Triggering receptor expressed on myeloid cells 2 (Trem2), Mus musculus

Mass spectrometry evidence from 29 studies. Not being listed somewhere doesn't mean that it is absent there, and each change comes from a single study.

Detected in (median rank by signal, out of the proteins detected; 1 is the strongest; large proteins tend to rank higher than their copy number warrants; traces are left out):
- bronchoalveolar lavage fluid; rank 440 of 1100 (1 study)
- cerebrospinal fluid; rank 660 of 1900 (4 studies, 530 to 1000)
- Hoxb8-derived macrophages; rank 2100 of 5100 (2 studies)
- cultured microglia; rank 2500 of 7000 (1 study)
- RAW264.7 cells; rank 1800 of 2800 (1 study)
- IMG microglial cells; rank 3900 of 7700 (2 studies, 3700 to 4200)
- bone marrow-derived macrophages; rank 3600 of 6300 (5 studies, 1800 to 5200)
- J774A.1 cells; rank 3500 of 5900 (1 study)
- microglia; rank 3800 of 6700 (4 studies, 2600 to 6100)
- gonadal white adipocytes; rank 4200 of 7600 (1 study)
- BV-2 cells; rank 4400 of 8100 (1 study)

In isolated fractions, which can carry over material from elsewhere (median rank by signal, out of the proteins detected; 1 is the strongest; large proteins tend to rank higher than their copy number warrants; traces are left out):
- bone marrow-derived macrophages, phagosomes; rank 340 of 2100 (1 study)

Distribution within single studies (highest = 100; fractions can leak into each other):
- cultured microglia 100, microglia 80, BV-2 cells 23

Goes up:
- Compound 27 Elovl1 inhibitor (7 days) vs vehicle — membrane fraction of bone marrow cells from INR leukemic mice co-cultured with bone marrow endothelial cells — 2.9-fold (n=3)
- APPPS1 transgenic vs non-transgenic — cerebrospinal fluid of old mice — 4.6-fold (n=8)
- A30P alpha-synuclein transgenic vs wild type, at 18 months of age — cerebrospinal fluid of mice — 8.8-fold (n=6)
- 18 months vs 3 months of age, A30P transgenic — cerebrospinal fluid of mice — quantified only in A30P 18 mo (n=6)
- 5xFAD (isotype IgG) vs wild type (PBS) — cerebrospinal fluid of adult female mice — 7.8-fold (n=5)
- APP NL-G-F knock-in vs wild type, 12 months old — CD11b-positive microglia isolated from cerebrum of mice — 3.6-fold (n=3)
- proximal tubule megalin deletion vs Cre-negative control, before cardiac arrest and CPR — 24 h urine collections from adult LRP2(fl/fl);apoE-Cre mice — 3.7-fold (n=2)

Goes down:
- Mmp2 knockout vs wild type — conditioned medium of primary astrocytes cultured from newborn mice — 1.8-fold (n=7)
- LPS (10 ng/ml, 24 h) vs untreated — bone marrow-derived macrophages differentiated in vitro with M-CSF from C57BL/6J mice — 4-fold (n=4)
- BACE1 inhibitor vs control diet, in APPPS1 mice — cerebrospinal fluid of 21.5-month-old APPPS1 mice — 2.7-fold (n=8)
- LPS (24 h) vs untreated, in wild type cells — immortalized adult-derived mouse microglial (IMG) cells — 3.3-fold (n=3)
- LPS (24 h) vs untreated, in Kdm5b knockout cells — immortalized adult-derived mouse microglial (IMG) cells — 4.1-fold (n=3)
- Ba-EVs (periodontitis model) vs control EVs — extracellular vesicles from mouse macrophage cultures — 2-fold (n=3)
- LPS (100 ng/ml, 24 h) vs untrained — macrophages differentiated in culture from mouse Hoxb8 progenitors with M-CSF — 1.8-fold (n=4)
- poly(I:C) (10 µg/ml, 24 h) vs untrained — macrophages differentiated in culture from mouse Hoxb8 progenitors with M-CSF — 1.8-fold (n=4)
- IFN-γ activation vs resting — phagosomes isolated from RAW264.7 mouse macrophages — quantified only in resting (n=3)